## Translocation protein SEC62 (SEC62) in Homo sapiens (entries 1 to 280 of 841)

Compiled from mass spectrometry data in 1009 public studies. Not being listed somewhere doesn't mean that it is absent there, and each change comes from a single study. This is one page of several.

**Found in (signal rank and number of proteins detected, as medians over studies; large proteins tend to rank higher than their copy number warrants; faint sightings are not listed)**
- proximal tubular epithelial cells  #340 of 6400 (1 study)
- bone marrow plasma cells  #390 of 4900 (2 studies, 200 to 590)
- PEO1 cells  #490 of 6300 (1 study)
- iPSC-derived dopaminergic neurons  #590 of 8800 (1 study)
- Huh7 cells (Homo sapiens with MERS coronavirus)  #550 of 6900 (1 study)
- BT-20 cells  #760 of 8100 (1 study)
- iPSC-derived midbrain progenitor cells  #700 of 6700 (1 study)
- MUTZ-3 cells  #560 of 4200 (1 study)
- DAOY cells  #740 of 7000 (1 study)
- VCaP cells  #720 of 6300 (2 studies, 230 to 1200)
- kidney tubular epithelial cells  #990 of 9200 (1 study)
- 3D bone model  #600 of 3300 (1 study)
- BLM cells  #920 of 7700 (1 study)
- Hs 578T cells  #800 of 5800 (1 study)
- Huh7 cells (Homo sapiens with SARS coronavirus)  #860 of 6500 (1 study)
- N/TERT-1 keratinocytes  #940 of 6900 (1 study)
- iPSC-derived astrocytes (Homo sapiens with JC polyomavirus)  #1000 of 7600 (1 study)
- SK-MEL-147 cells  #1000 of 8000 (1 study)
- ovarian clear cell carcinoma cells  #940 of 6100 (1 study)
- NBL-S cells  #760 of 3900 (1 study)
- SK-MEL-28 cells  #1000 of 7000 (2 studies, 960 to 1100)
- IMR-90 cells  #1100 of 7500 (1 study)
- MDA-MB-435 cells  #550 of 2000 (1 study)
- midbrain organoids  #980 of 6300 (1 study)
- T-ALL cells  #1100 of 7500 (1 study)
- valve interstitial cells  #1100 of 7600 (1 study)
- CaOV3 cells  #930 of 5000 (1 study)
- TT cells  #1200 of 8100 (1 study)
- brain organoids (Homo sapiens with Oropouche virus)  #950 of 5200 (1 study)
- prefrontal cortex  #1200 of 8500 (1 study)
- Calu-3 cells  #1200 of 7400 (2 studies, 970 to 1400)
- red blood cells  #320 of 550 (1 study)
- A431 cells  #1100 of 6200 (4 studies, 600 to 1500)
- MD55A3 cells  #1200 of 7700 (1 study)
- MFM223 and MDA-MB-231 cells  #1200 of 6900 (1 study)
- OVCAR-3 cells  #1300 of 8700 (2 studies, 940 to 1700)
- CHME3 cells  #880 of 3800 (1 study)
- HLE-B3 cells  #980 of 4600 (1 study)
- iPSC-derived cardioids  #980 of 4600 (1 study)
- thoracic aorta  #1200 of 6800 (1 study)
- gastric cancer cell lines  #1300 of 7500 (1 study)
- exocrine pancreas  #1100 of 5800 (2 studies, 830 to 1400)
- SCC-25 cells  #860 of 3300 (1 study)
- liver spheroids  #920 of 3700 (2 studies, 920 to 930)
- BE(2)-C cells  #1300 of 7400 (1 study)
- placenta barrier model  #1300 of 7000 (1 study)
- SF188 cells  #810 of 2800 (1 study)
- Ishikawa cells  #1100 of 5400 (2 studies, 780 to 1500)
- OV231 cells  #1300 of 7200 (1 study)
- low-grade serous ovarian carcinoma cell lines  #1200 of 5500 (1 study)
- iPSC-derived neural cells  #1500 of 8300 (1 study)
- CD4+ CAR-T cells  #1200 of 5100 (1 study)
- HL-60 cells  #1200 of 5700 (3 studies, 1200 to 2000)
- HK-2 cells (Homo sapiens with Severe acute respiratory syndrome coronavirus 2)  #1100 of 4300 (1 study)
- cholangiocytes  #1400 of 7500 (1 study)
- metastatic pancreatic ductal adenocarcinoma tumor  #1400 of 7000 (1 study)
- telencephalic organoids  #1300 of 5900 (1 study)
- bladder cancer cell lines  #1200 of 4900 (1 study)
- SU.86.86 cells  #1500 of 7900 (1 study)
- Calu-3 cells (Homo sapiens with Severe acute respiratory syndrome coronavirus 2)  #1500 of 7400 (3 studies, 1400 to 2000)
- SNU-C5 cells (Homo sapiens with Escherichia coli)  #1600 of 9100 (1 study)
- blood outgrowth endothelial cells  #1600 of 8300 (1 study)
- OCI-AML2 cells  #1300 of 5200 (2 studies, 840 to 1700)
- ARPE-19 cells  #1400 of 6600 (2 studies, 1100 to 1700)
- A549 cells (Homo sapiens with Simian adenovirus Y25 with Severe acute respiratory syndrome coronavirus 2)  #1400 of 6400 (1 study)
- GSC456 glioblastoma stem cells  #1500 of 7000 (1 study)
- pleura  #1300 of 5500 (1 study)
- head and neck squamous cell carcinoma tumor  #1700 of 9200 (1 study)
- iPSC-derived midbrain dopaminergic neurons  #1500 of 6800 (2 studies, 1400 to 1500)
- neurons  #1400 of 5800 (1 study)
- Huh7 cells  #1500 of 7200 (11 studies, middle half 920 to 2100)
- KBM-7 cells  #1600 of 7500 (1 study)
- KYSE-270 cells  #1600 of 8300 (1 study)
- hepatic stellate cells  #1500 of 6400 (1 study)
- prostate cancer organoids  #1500 of 7100 (1 study)
- podocytes  #990 of 2900 (1 study)
- RPMI-8226 cells  #1400 of 6200 (2 studies, 1100 to 1800)
- microglia  #1600 of 7200 (1 study)
- hTERT-BJ-5ta fibroblasts  #890 of 2300 (1 study)
- HaCaT cells (Homo sapiens with Human alphaherpesvirus 1)  #1400 of 5800 (1 study)
- T47D cells  #1300 of 4700 (6 studies, 750 to 2700)
- bone marrow stromal cells  #990 of 2800 (2 studies, 970 to 1000)
- iPSC-derived astrocytes  #1500 of 6800 (4 studies, 1200 to 3400)
- hTERT RPE-1 cells  #1600 of 7100 (3 studies, 1500 to 3100)
- pericytes (Homo sapiens with Severe acute respiratory syndrome coronavirus 2)  #1500 of 6500 (1 study)
- SNU-C5 cells  #1700 of 8000 (1 study)
- lung adenocarcinoma cells  #1600 of 7100 (2 studies, 1300 to 1900)
- astrocytes (Homo sapiens with Human immunodeficiency virus 1 with Severe acute respiratory syndrome coronavirus 2)  #1400 of 5600 (1 study)
- pericytes (Homo sapiens with Human immunodeficiency virus 1 with Severe acute respiratory syndrome coronavirus 2)  #1500 of 6500 (1 study)
- intestinal organoid monolayers (Homo sapiens with microbial community)  #1500 of 6300 (1 study)
- adrenal gland  #1500 of 6300 (3 studies, 1300 to 3000)
- SW1990 cells  #1600 of 7000 (1 study)
- MNT-1 cells  #1400 of 5800 (2 studies, 900 to 2000)
- prostate cancer cells  #1800 of 8400 (2 studies, 1100 to 2400)
- H460 cells  #1600 of 6500 (1 study)
- lung tumor  #1600 of 6800 (2 studies, 1400 to 1800)
- OE19 cells  #1100 of 3200 (1 study)
- astrocytes  #1300 of 4800 (2 studies, 1100 to 1600)
- induced neurons  #1500 of 5900 (5 studies, 1300 to 2200)
- liver endothelial cells  #1800 of 8400 (1 study)
- vertebra  #1500 of 5700 (1 study)
- Huh7 cells (Homo sapiens with Severe acute respiratory syndrome coronavirus 2)  #1500 of 5900 (2 studies)
- double-positive cells  #1500 of 5800 (1 study)
- CD8+ CAR-T cells  #1600 of 6400 (1 study)
- MCF7 and T47D cells  #1700 of 7400 (1 study)
- RCC4 cells  #1600 of 6300 (1 study)
- astrocytes (Homo sapiens with Severe acute respiratory syndrome coronavirus 2)  #1500 of 5600 (1 study)
- WM239A cells  #1700 of 7200 (1 study)
- colorectal cancer organoids  #1600 of 6400 (1 study)
- aortic endothelial cells  #1600 of 6100 (2 studies, 1100 to 2000)
- HFFF2 cells (Homo sapiens with Human betaherpesvirus 5)  #1600 of 6800 (1 study)
- kidney endothelial cells  #1800 of 8500 (1 study)
- placental villi  #1100 of 3200 (1 study)
- pancreatic islets  #1500 of 5800 (2 studies, 1100 to 2000)
- SK-N-SH cells (Homo sapiens with Severe acute respiratory syndrome coronavirus 2)  #1400 of 4600 (1 study)
- KMS-34 cells  #1400 of 4700 (1 study)
- pericytes  #1600 of 6500 (1 study)
- C3A cells  #1200 of 3400 (1 study)
- RPE1 cells  #1400 of 4600 (3 studies, 1100 to 2200)
- NCI-H2030 cells  #1500 of 5600 (2 studies, 890 to 2200)
- MKN45 cells  #1000 of 2400 (1 study)
- A549 cells (Homo sapiens with Influenza A virus)  #1700 of 7100 (4 studies, 1300 to 2800)
- mesangial cells  #1700 of 6800 (1 study)
- cardiac endothelial cells  #1900 of 8400 (1 study)
- K029A cells  #1700 of 6600 (1 study)
- NCI-H1975 cells  #1500 of 5500 (2 studies, 1100 to 2000)
- pancreatic tumor  #1900 of 8200 (2 studies)
- synovial fibroblasts  #1300 of 4100 (2 studies, 880 to 1800)
- NUGC-4 cells  #1000 of 2300 (1 study)
- temporal artery  #1400 of 4200 (1 study)
- lung endothelial cells  #1900 of 8500 (1 study)
- HUVEC  #1800 of 7500 (4 studies, 1800 to 2200)
- dermal fibroblasts  #1500 of 5300 (10 studies, middle half 1400 to 1900)
- pluripotent stem cells  #1600 of 5600 (1 study)
- osteoblasts  #1800 of 7100 (1 study)
- brain endothelial cells  #1900 of 8500 (1 study)
- MM.1S cells  #1600 of 5600 (6 studies, 970 to 2400)
- patient-derived glioblastoma cells  #1400 of 4100 (1 study)
- Ramos cells  #1700 of 6600 (3 studies, 890 to 2300)
- SK-OV-3 cells  #1500 of 4800 (3 studies, 1400 to 1600)
- MO3.13 cells  #880 of 1700 (1 study)
- iPSC-derived cardiac cells  #1800 of 6800 (1 study)
- HEL cells  #1600 of 5500 (1 study)
- amniotic fluid cells  #1100 of 2700 (1 study)
- A549 cells (Homo sapiens with Human adenovirus C serotype 5)  #1600 of 5600 (1 study)
- decidua  #940 of 1900 (1 study)
- intermediate monocytes  #1400 of 4100 (1 study)
- NIH:OVCAR-3 cells  #1500 of 4900 (1 study)
- LPS141 cells  #1800 of 6600 (1 study)
- primary hepatocytes  #1600 of 5400 (2 studies, 1500 to 1700)
- granulosa cells  #1400 of 4000 (4 studies, 800 to 1500)
- pelvis  #1600 of 5400 (1 study)
- pancreatic cancer cells  #1700 of 6300 (3 studies, 1100 to 2400)
- placental villi (Homo sapiens with Zika virus)  #1300 of 3200 (1 study)
- SNU-387 cells  #1800 of 6300 (2 studies, 1700 to 1800)
- RH36 cells  #1400 of 4300 (1 study)
- SK-HEP-1 cells  #1300 of 3600 (1 study)
- breast  #1700 of 5900 (3 studies, 1600 to 4400)
- HSMM-C3 cells  #1400 of 4100 (1 study)
- neuroblastoma cells  #1400 of 3800 (1 study)
- liver sinusoidal endothelial cells  #1900 of 6800 (1 study)
- monocyte-derived macrophages  #1600 of 5000 (8 studies, middle half 1300 to 2100)
- synovial membrane  #1900 of 7000 (1 study)
- skin fibroblasts  #1500 of 4300 (8 studies, middle half 970 to 1900)
- THP-1 macrophages  #1600 of 5200 (8 studies, middle half 1300 to 2000)
- bone marrow mesenchymal stromal cells  #1600 of 4800 (2 studies, 1500 to 1600)
- PSN1 cells  #2100 of 8900 (1 study)
- craniopharyngioma  #1400 of 3600 (1 study)
- limbal epithelial stem cells  #1500 of 4100 (1 study)
- mammary xenograft tumor (Homo sapiens with Mus musculus)  #2100 of 8100 (1 study)
- JHOC-5 cells  #1900 of 6900 (2 studies, 1700 to 2100)
- BPH1 cells  #910 of 1600 (1 study)
- HT-1080 cells  #1600 of 5000 (5 studies, 1400 to 2100)
- neural progenitor cells  #2000 of 7300 (3 studies, 1600 to 2900)
- OECM-1 cells  #1900 of 6700 (1 study)
- BT-549 cells  #1900 of 7000 (3 studies, 1700 to 3500)
- Huh7 cells (Homo sapiens with Zika virus)  #980 of 1800 (1 study)
- gingival fibroblasts (Homo sapiens with Human alphaherpesvirus 1)  #1700 of 5200 (1 study)
- hippocampal graft (Homo sapiens with Mus musculus)  #2000 of 7600 (1 study)
- HT-29 cells  #2000 of 7500 (5 studies, 850 to 3100)
- Mono-Mac-6 cells  #1800 of 6000 (1 study)
- HFFF2 cells  #1900 of 6700 (1 study)
- RD cells  #2100 of 7700 (2 studies, 1600 to 2600)
- skin-derived mast cells  #1500 of 4100 (1 study)
- DKFZ-BT66 cells  #1800 of 5700 (1 study)
- K562 cells  #2000 of 6900 (17 studies, middle half 1700 to 2300)
- SaOS-2 cells  #2000 of 7000 (1 study)
- glioblastoma cells  #1900 of 6400 (5 studies, 1300 to 3200)
- leukemic stem/progenitor cells  #2100 of 7800 (1 study)
- neural stem cells  #2200 of 8400 (2 studies, 1700 to 2600)
- peripheral blood AML blasts  #1800 of 5500 (1 study)
- MIA PaCa-2 cells  #1900 of 6100 (9 studies, middle half 1800 to 2100)
- LS174T cells  #1900 of 6000 (1 study)
- THP-1 cells  #1800 of 5900 (13 studies, middle half 1500 to 2500)
- HFF-1 cells (Homo sapiens with Monkeypox virus)  #1300 of 3000 (1 study)
- HSC-6 cells  #1400 of 3200 (1 study)
- peripheral blood mononuclear cells  #1900 of 6300 (3 studies, 1700 to 2100)
- pancreas  #1400 of 3600 (6 studies, 180 to 3700)
- 1BR3-hTERT cells  #2100 of 7400 (1 study)
- H441 cells  #2100 of 7600 (3 studies, 1100 to 3100)
- DLD-1 cells  #1800 of 5600 (6 studies, 1000 to 3200)
- BEAS-2B cells  #1700 of 5100 (2 studies, 1600 to 1900)
- Ewing sarcoma cells  #2100 of 7300 (1 study)
- NALM-6 cells  #2200 of 8100 (1 study)
- RKO cells  #2000 of 7000 (5 studies, 1100 to 3000)
- SK-MEL-2 cells  #2000 of 6600 (1 study)
- Panc-1 cells  #2000 of 6600 (5 studies, 1400 to 3200)
- lung microvascular endothelial cells  #1700 of 4600 (1 study)
- tumor  #1900 of 6200 (1 study)
- MDA-MB-231 cells  #1700 of 4700 (29 studies, middle half 1400 to 2100)
- HepG2 cells  #1900 of 6000 (18 studies, middle half 1600 to 2700)
- HMy2.C1R cells  #2200 of 7700 (1 study)
- dermal lymphatic endothelial cells  #1700 of 4600 (1 study)
- HCC1937 cells  #1600 of 4100 (1 study)
- MDA-MB-468 cells  #2000 of 6700 (3 studies, 1700 to 3900)
- LS1034 cells  #2200 of 7900 (1 study)
- iPSC-derived retinal pigment epithelium  #2200 of 7600 (1 study)
- MV4-11 cells  #2000 of 6300 (6 studies, 720 to 2500)
- blood  #1500 of 3400 (1 study)
- keratinocytes  #1600 of 4000 (5 studies, 1200 to 2000)
- mesenchymal stem cells  #1700 of 4800 (4 studies, 480 to 2300)
- lung  #1900 of 5800 (5 studies, 1400 to 2400)
- HEK293A cells  #1700 of 4400 (1 study)
- skull  #1600 of 4200 (2 studies, 1300 to 2000)
- SIG-M5 cells  #1900 of 5800 (1 study)
- H226 cells  #1400 of 3100 (1 study)
- KGN cells  #1600 of 4200 (2 studies, 1400 to 1900)
- Huh7 cells (Homo sapiens with Dengue virus)  #1100 of 1800 (1 study)
- RC-K8 cells  #2200 of 7800 (1 study)
- HFF-1 cells  #1700 of 4700 (4 studies, 1200 to 2200)
- SH-SY5Y cells  #2200 of 7500 (11 studies, middle half 1700 to 2400)
- KCNR cells  #2400 of 8700 (1 study)
- HFFF-TERT fibroblasts (Homo sapiens with human cytomegalovirus)  #2200 of 7300 (1 study)
- endothelial colony forming cells  #2300 of 8300 (1 study)
- Mast97 cells  #2400 of 8700 (1 study)
- RPTEC/TERT1 cells  #1600 of 4000 (1 study)
- blood platelets  #1300 of 2600 (4 studies, 1100 to 1700)
- Kasumi-1 cells  #1900 of 5200 (2 studies, 1200 to 2500)
- MRC-5 cells  #2000 of 5900 (1 study)
- LGG275 astrocytoma cells  #1900 of 5300 (1 study)
- distal colon  #1000 of 1600 (1 study)
- A-498 cells  #2200 of 7400 (1 study)
- OE33 cells  #1700 of 4600 (2 studies, 1400 to 2100)
- 293T cells  #2300 of 7600 (1 study)
- KURAMOCHI cells  #1800 of 5100 (1 study)
- MRC-5 cells (Homo sapiens with Simian adenovirus Y25 with Severe acute respiratory syndrome coronavirus 2)  #2000 of 5900 (1 study)
- A549 cells (Homo sapiens with Severe acute respiratory syndrome coronavirus 2)  #1800 of 4500 (3 studies, 1100 to 1900)
- PC-3 cells  #2200 of 6900 (7 studies, 1700 to 3400)
- occipital artery  #1700 of 4200 (1 study)
- HFFF-TERT fibroblasts (Homo sapiens with Human betaherpesvirus 5)  #2200 of 7000 (2 studies, 1400 to 3000)
- CFPAC-1 cells  #1200 of 2300 (1 study)
- HAP1 cells  #2200 of 7100 (9 studies, middle half 1600 to 2400)
- Huh7 cells (Homo sapiens with Poliovirus)  #1100 of 1800 (1 study)
- peripheral blood leukemia cells  #2000 of 5600 (3 studies, 1800 to 2000)
- LUHMES cells  #1800 of 4700 (2 studies, 1100 to 2500)
- A673 cells  #2000 of 5900 (2 studies, 1200 to 2900)
- KM12 cells  #1900 of 5500 (2 studies, 800 to 3100)
- QH cells  #1600 of 3500 (1 study)
- HFF-1 cells (Homo sapiens with Human betaherpesvirus 5)  #1900 of 5100 (1 study)
- bone marrow mesenchymal stem cells  #2000 of 5500 (2 studies, 1600 to 2300)
- coronary artery smooth muscle cells  #1600 of 3600 (2 studies, 1500 to 1600)
- SEM cells  #2400 of 8100 (1 study)
- A2780 cells  #2300 of 7300 (3 studies, 1900 to 4900)
- fibroblasts (Homo sapiens with human cytomegalovirus)  #2200 of 6600 (1 study)
- A549 cells  #2100 of 6300 (26 studies, middle half 1700 to 2900)
- iPSC-derived podocytes  #1600 of 3400 (1 study)
- SK-N-BE(2) cells  #2200 of 6600 (2 studies, 1600 to 2800)
- DU145 cells  #2100 of 6200 (2 studies, 1400 to 2800)
- HMEC-1 cells  #1600 of 3300 (1 study)
- C-28/I2 cells  #1700 of 3800 (1 study)
- 293T cells (Homo sapiens with Severe acute respiratory syndrome coronavirus 2)  #2300 of 7600 (1 study)
- Burkitt lymphoma tumor  #1900 of 4900 (1 study)
- KM12L4a cells  #2000 of 5600 (1 study)
- OMM2.3 cells  #1500 of 3300 (1 study)
- pancreatic neuroendocrine neoplasm  #2300 of 7000 (1 study)
- chronic lymphocytic leukemia cells  #1700 of 4000 (2 studies, 1300 to 2100)
- brain microvascular endothelial cells  #1900 of 4900 (5 studies, 1700 to 2200)
- cancer-associated fibroblasts  #2200 of 6700 (2 studies, 1300 to 3100)
- OVSAHO cells  #1900 of 5000 (1 study)
- iPSC-derived microglia  #2200 of 6500 (3 studies, 1700 to 3000)